Title: A0A3B6NLQ9 (Calnexin), Triticum aestivum

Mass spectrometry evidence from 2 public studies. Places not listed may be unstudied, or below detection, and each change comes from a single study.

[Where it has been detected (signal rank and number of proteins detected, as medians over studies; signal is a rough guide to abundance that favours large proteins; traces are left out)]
• root — #65 of 6100 (1 study)
• leaf — #2200 of 4100 (1 study)

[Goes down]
• drought (20% PEG-6000, 8 days) vs control [leaves of hydroponically grown wheat seedlings (cultivar Leningradskaya 6)]: 1.5x (n=3)